Title: XP_017268419.1, fatty acid-binding protein, brain-like, Kryptolebias marmoratus

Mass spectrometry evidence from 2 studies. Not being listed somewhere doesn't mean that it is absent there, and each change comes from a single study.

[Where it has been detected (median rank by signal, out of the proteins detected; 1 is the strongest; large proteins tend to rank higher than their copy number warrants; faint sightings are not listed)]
- liver — no. 50 of 800 (1 study)
- brain — no. 330 of 810 (1 study)
- forebrain — no. 800 of 1200 (1 study)